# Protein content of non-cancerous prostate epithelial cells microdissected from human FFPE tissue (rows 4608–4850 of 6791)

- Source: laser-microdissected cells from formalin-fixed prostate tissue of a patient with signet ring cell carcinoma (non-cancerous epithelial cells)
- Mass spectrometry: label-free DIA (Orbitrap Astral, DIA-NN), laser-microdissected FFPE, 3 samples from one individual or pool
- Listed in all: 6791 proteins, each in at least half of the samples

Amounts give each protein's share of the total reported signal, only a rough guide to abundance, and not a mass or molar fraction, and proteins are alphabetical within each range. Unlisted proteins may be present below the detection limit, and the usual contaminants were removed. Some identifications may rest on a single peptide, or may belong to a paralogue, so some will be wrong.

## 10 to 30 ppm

| Gene name | Description |
| --- | --- |
| ABHD6 | Monoacylglycerol lipase ABHD6 |
| ABRAXAS2 | BRISC complex subunit Abraxas 2 |
| ACOT11 | Acyl-coenzyme A thioesterase 11 |
| AFG2A | ATPase family gene 2 protein homolog A |
| AGPAT1 | 1-acyl-sn-glycerol-3-phosphate acyltransferase alpha |
| AGPS | Alkyldihydroxyacetonephosphate synthase, peroxisomal |
| AKAP13 | A-kinase anchor protein 13 |
| AMT | Aminomethyltransferase, mitochondrial |
| APOB | Apolipoprotein B-100 |
| ARB2A | Cotranscriptional regulator ARB2A |
| ARHGAP12 | Rho GTPase-activating protein 12 |
| ARHGAP35 | Rho GTPase-activating protein 35 |
| ARHGEF10L | Rho guanine nucleotide exchange factor 10-like protein |
| ARHGEF2 | Rho guanine nucleotide exchange factor 2 |
| ARL15 | ADP-ribosylation factor-like protein 15 |
| ARSD | Arylsulfatase D |
| ASCC1 | Activating signal cointegrator 1 complex subunit 1 |
| ASNS | Asparagine synthetase [glutamine-hydrolyzing] |
| ATP2B3 | Plasma membrane calcium-transporting ATPase 3 |
| BABAM1 | BRISC and BRCA1-A complex member 1 |
| BCL7A/BCL7C/BCL7B | B-cell CLL/lymphoma 7 protein family member A |
| BCOR | BCL-6 corepressor |
| BCR | Breakpoint cluster region protein |
| BMS1 | Ribosome biogenesis protein BMS1 homolog |
| BOLA1 | BolA-like protein 1 |
| BRD2 | Bromodomain-containing protein 2 |
| BST2 | Bone marrow stromal antigen 2 |
| BYSL | Bystin |
| C11orf98 | Uncharacterized protein C11orf98 |
| C1QB | Complement C1q subcomponent subunit B |
| CAV1 | Caveolin-1 |
| CD276 | CD276 antigen |
| CDAN1 | Codanin-1 |
| CDYL | Chromodomain Y-like protein |
| CEBPZ | CCAAT/enhancer-binding protein zeta |
| CERS6 | Ceramide synthase 6 |
| CHMP7 | Charged multivesicular body protein 7 |
| CHST14 | Carbohydrate sulfotransferase 14 |
| CIT | Citron Rho-interacting kinase |
| CLCN2 | Chloride channel protein 2 |
| CLDND1 | Claudin domain-containing protein 1 |
| CLYBL | Citramalyl-CoA lyase, mitochondrial |
| COA4 | Cytochrome c oxidase assembly factor 4 homolog, mitochondrial |
| COBL | Protein cordon-bleu |
| COX15 | Heme A synthase COX15 |
| CPNE4 | Copine-4 |
| CRISP3 | Cysteine-rich secretory protein 3 |
| CSGALNACT1 | Chondroitin sulfate N-acetylgalactosaminyltransferase 1 |
| CTCF | Transcriptional repressor CTCF |
| CTDNEP1 | CTD nuclear envelope phosphatase 1 |
| CTNND2 | Catenin delta-2 |
| CYB5R2 | NADH-cytochrome b5 reductase 2 |
| DDX10 | Probable ATP-dependent RNA helicase DDX10 |
| DDX49 | Probable ATP-dependent RNA helicase DDX49 |
| DEF6 | Differentially expressed in FDCP 6 homolog |
| DENND10 | DENN domain-containing protein 10 |
| DENND1A | DENN domain-containing protein 1A |
| DICER1 | Endoribonuclease Dicer |
| DIDO1 | Death-inducer obliterator 1 |
| DIMT1 | Dimethyladenosine transferase |
| DIPK2A | Divergent protein kinase domain 2A |
| DOCK6 | Dedicator of cytokinesis protein 6 |
| DOLPP1 | Dolichyldiphosphatase 1 |
| DYM | Dymeclin |
| E2F4 | Transcription factor E2F4 |
| ECM1 | Extracellular matrix protein 1 |
| EGLN1 | Egl nine homolog 1 |
| ELOA | Elongin-A |
| ENTPD1 | Ectonucleoside triphosphate diphosphohydrolase 1 |
| ENTPD6 | Ectonucleoside triphosphate diphosphohydrolase 6 |
| EOGT | EGF domain-specific O-linked N-acetylglucosamine transferase |
| EPB41L4B | Band 4.1-like protein 4B |
| EPB42 | Protein 4.2 |
| FARS2 | Phenylalanine--tRNA ligase, mitochondrial |
| FBXL18 | F-box/LRR-repeat protein 18 |
| FEN1 | Flap endonuclease 1 |
| FERMT1 | Fermitin family homolog 1 |
| FHIT | Bis(5'-adenosyl)-triphosphatase |
| FKRP | Ribitol 5-phosphate transferase FKRP |
| FNTB | Protein farnesyltransferase subunit beta |
| GAN | Gigaxonin |
| GATA2 | Endothelial transcription factor GATA-2 |
| GBP2 | Guanylate-binding protein 2 |
| GCFC2 | Intron Large complex component GCFC2 |
| GCNT1 | Beta-1,3-galactosyl-O-glycosyl-glycoprotein beta-1,6-N-acetylglucosaminyltransferase |
| GDPD1 | Lysophospholipase D GDPD1 |
| GOLIM4 | Golgi integral membrane protein 4 |
| GPRC5C | G-protein coupled receptor family C group 5 member C |
| GTF2F1 | General transcription factor IIF subunit 1 |
| HEATR3 | HEAT repeat-containing protein 3 |
| HLA-F | HLA class I histocompatibility antigen, alpha chain F |
| HPF1 | Histone PARylation factor 1 |
| HSPA4L | Heat shock 70 kDa protein 4L |
| IFIT5 | Interferon-induced protein with tetratricopeptide repeats 5 |
| INPPL1 | Phosphatidylinositol 3,4,5-trisphosphate 5-phosphatase 2 |
| INTS8 | Integrator complex subunit 8 |
| IPO8 | Importin-8 |
| ISG15 | Ubiquitin-like protein ISG15 |
| IWS1 | Protein IWS1 homolog |
| JMJD8 | JmjC domain-containing protein 8 |
| KANK2 | KN motif and ankyrin repeat domain-containing protein 2 |
| KDELR2 | ER lumen protein-retaining receptor 2 |
| KPNA4 | Importin subunit alpha-3 |
| LAMA4 | Laminin subunit alpha-4 |
| LAMC2 | Laminin subunit gamma-2 |
| LBP | Lipopolysaccharide-binding protein |
| LGALS7 | Galectin-7 |
| LMF1 | Lipase maturation factor 1 |
| LRP10 | Low-density lipoprotein receptor-related protein 10 |
| LYSMD3 | LysM and putative peptidoglycan-binding domain-containing protein 3 |
| MAGED1 | Melanoma-associated antigen D1 |
| MAGIX | PDZ domain-containing protein MAGIX |
| MAP2K4 | Dual specificity mitogen-activated protein kinase kinase 4 |
| MAP7D1 | MAP7 domain-containing protein 1 |
| MCAT | Malonyl-CoA-acyl carrier protein transacylase, mitochondrial |
| MCM2 | DNA replication licensing factor MCM2 |
| MCM5 | DNA replication licensing factor MCM5 |
| MED24 | Mediator of RNA polymerase II transcription subunit 24 |
| MED25 | Mediator of RNA polymerase II transcription subunit 25 |
| MED28 | Mediator of RNA polymerase II transcription subunit 28 |
| MED4 | Mediator of RNA polymerase II transcription subunit 4 |
| MEN1 | Menin |
| MINDY1 | Ubiquitin carboxyl-terminal hydrolase MINDY-1 |
| MLF2 | Myeloid leukemia factor 2 |
| MLLT1 | Protein ENL |
| MOB3A | MOB kinase activator 3A |
| MORC2 | ATPase MORC2 |
| MRPS17 | Small ribosomal subunit protein uS17m |
| MT-ND2 | NADH-ubiquinone oxidoreductase chain 2 |
| MTERF4 | Transcription termination factor 4, mitochondrial |
| MTIF3 | Translation initiation factor IF-3, mitochondrial |
| MTMR1 | Phosphatidylinositol-3-phosphate phosphatase MTMR1 |
| MXRA7 | Matrix-remodeling-associated protein 7 |
| NCK2 | Cytoplasmic protein NCK2 |
| NCOR1 | Nuclear receptor corepressor 1 |
| NDE1 | Isoform of Q9NXR1, NudE neurodevelopment protein 1 |
| NDUFAF7 | Protein arginine methyltransferase NDUFAF7, mitochondrial |
| NKAP | NF-kappa-B-activating protein |
| NOC4L | Nucleolar complex protein 4 homolog |
| NOL11 | Nucleolar protein 11 |
| NOL7 | U3 small nucleolar RNA-associated protein NOL7 |
| NR3C1 | Glucocorticoid receptor |
| NSUN7 | Putative methyltransferase NSUN7 |
| NUDT10 | Diphosphoinositol polyphosphate phosphohydrolase 3-alpha |
| NUDT9 | ADP-ribose pyrophosphatase, mitochondrial |
| NUMB | Protein numb homolog |
| NVL | Nuclear valosin-containing protein-like |
| OTULIN | Ubiquitin thioesterase otulin |
| OXSM | 3-oxoacyl-[acyl-carrier-protein] synthase, mitochondrial |
| PARP14 | Protein mono-ADP-ribosyltransferase PARP14 |
| PCM1 | Pericentriolar material 1 protein |
| PCYOX1L | Prenylcysteine oxidase 1-like |
| PDCL3 | Phosducin-like protein 3 |
| PHYH | Phytanoyl-CoA dioxygenase, peroxisomal |
| PI4KB | Phosphatidylinositol 4-kinase beta |
| PIGT | GPI-anchor transamidase component PIGT |
| PLD2 | Phospholipase D2 |
| PLIN4 | Perilipin-4 |
| POGZ | Pogo transposable element with ZNF domain |
| POLR1E | DNA-directed RNA polymerase I subunit RPA49 |
| PON1 | Serum paraoxonase/arylesterase 1 |
| PPAT | Amidophosphoribosyltransferase |
| PPIC | Peptidyl-prolyl cis-trans isomerase C |
| PRKD2 | Serine/threonine-protein kinase D2 |
| PRORP | Mitochondrial ribonuclease P catalytic subunit |
| PRXL2B | Prostamide/prostaglandin F synthase |
| PUS7 | Pseudouridylate synthase 7 homolog |
| PWP1 | Periodic tryptophan protein 1 homolog |
| RAB34 | Ras-related protein Rab-34 |
| RALGAPA2 | Ral GTPase-activating protein subunit alpha-2 |
| RASA1 | Ras GTPase-activating protein 1 |
| RBBP6 | E3 ubiquitin-protein ligase RBBP6 |
| RCL1 | RNA 3'-terminal phosphate cyclase-like protein |
| RGS10 | Regulator of G-protein signaling 10 |
| RIF1 | Telomere-associated protein RIF1 |
| RSRC1 | Serine/Arginine-related protein 53 |
| RTL8C | Retrotransposon Gag-like protein 8C |
| RWDD4 | RWD domain-containing protein 4 |
| SCD | Stearoyl-CoA desaturase |
| SCYL2 | SCY1-like protein 2 |
| SHOC2 | Leucine-rich repeat protein SHOC-2 |
| SIN3B | Paired amphipathic helix protein Sin3b |
| SIPA1L3 | Signal-induced proliferation-associated 1-like protein 3 |
| SLC25A33 | Solute carrier family 25 member 33 |
| SLC25A35 | Solute carrier family 25 member 35 |
| SLC27A3 | Long-chain fatty acid transport protein 3 |
| SLC27A4 | Long-chain fatty acid transport protein 4 |
| SLC39A2 | Zinc transporter ZIP2 |
| SMYD3 | Histone-lysine N-methyltransferase SMYD3 |
| SNAPIN | SNARE-associated protein Snapin |
| SNRNP27 | U4/U6.U5 small nuclear ribonucleoprotein 27 kDa protein |
| SNUPN | Snurportin-1 |
| SPART | Spartin |
| SRA1 | Steroid receptor RNA activator 1 |
| SRCAP | Helicase SRCAP |
| SRPK2 | SRSF protein kinase 2 |
| STAP2 | Signal-transducing adaptor protein 2 |
| STK25 | Serine/threonine-protein kinase 25 |
| STX6 | Syntaxin-6 |
| STXBP6 | Syntaxin-binding protein 6 |
| SUGP1 | SURP and G-patch domain-containing protein 1 |
| SYNPO2 | Synaptopodin-2 |
| TARBP1 | tRNA (guanosine(18)-2'-O)-methyltransferase TARBP1 |
| TELO2 | Telomere length regulation protein TEL2 homolog |
| TIMMDC1 | Complex I assembly factor TIMMDC1, mitochondrial |
| TINAGL1 | Tubulointerstitial nephritis antigen-like |
| TJAP1 | Tight junction-associated protein 1 |
| TMC6 | Transmembrane channel-like protein 6 |
| TMEM259 | Membralin |
| TMEM38B | Trimeric intracellular cation channel type B |
| TMEM70 | Transmembrane protein 70, mitochondrial |
| TNNI3 | Troponin I, cardiac muscle |
| TNS2 | Tensin-2 |
| TPRN | Taperin |
| TRABD | TraB domain-containing protein |
| TRAPPC8 | Trafficking protein particle complex subunit 8 |
| TREX1 | Three-prime repair exonuclease 1 |
| TRMT5 | tRNA (guanine(37)-N(1))-methyltransferase |
| TSC2 | Tuberin |
| TSEN34 | tRNA-splicing endonuclease subunit Sen34 |
| TTC4 | Tetratricopeptide repeat protein 4 |
| TTC7B | Tetratricopeptide repeat protein 7B |
| TUSC2 | Tumor suppressor candidate 2 |
| UBAC2 | Ubiquitin-associated domain-containing protein 2 |
| UBE2Q1 | Ubiquitin-conjugating enzyme E2 Q1 |
| UBQLN2 | Ubiquilin-2 |
| UBXN7 | UBX domain-containing protein 7 |
| UCK1 | Uridine-cytidine kinase 1 |
| UHRF2 | E3 ubiquitin-protein ligase UHRF2 |
| UTP14A | U3 small nucleolar RNA-associated protein 14 homolog A |
| UTP4 | U3 small nucleolar RNA-associated protein 4 homolog |
| VAMP7 | Vesicle-associated membrane protein 7 |
| VCPIP1 | Deubiquitinating protein VCPIP1 |
| VPS8 | Vacuolar protein sorting-associated protein 8 homolog |
| WDR33 | pre-mRNA 3' end processing protein WDR33 |
| WDR45B | WD repeat domain phosphoinositide-interacting protein 3 |
| WDR70 | WD repeat-containing protein 70 |
| WDR75 | WD repeat-containing protein 75 |
| YIF1B | Protein YIF1B |
| ZFP91 | E3 ubiquitin-protein ligase ZFP91 |
| ZFYVE21 | Zinc finger FYVE domain-containing protein 21 |
| ZNF813 | Zinc finger protein 813 |
| ZPR1 | Zinc finger protein ZPR1 |